110676292, Uncharacterized protein, Aedes aegypti [A0A6I8TQS3]

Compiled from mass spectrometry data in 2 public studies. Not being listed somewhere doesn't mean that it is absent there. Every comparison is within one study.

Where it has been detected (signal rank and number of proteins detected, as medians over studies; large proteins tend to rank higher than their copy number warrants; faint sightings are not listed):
larva: no. 420 of 860 (1 study)
testis (Aedes aegypti with Wolbachia pipientis): no. 710 of 2400 (1 study)

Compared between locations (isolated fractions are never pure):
Aedes aegypti | early embryo vs testis | quantified only in testis (n=3)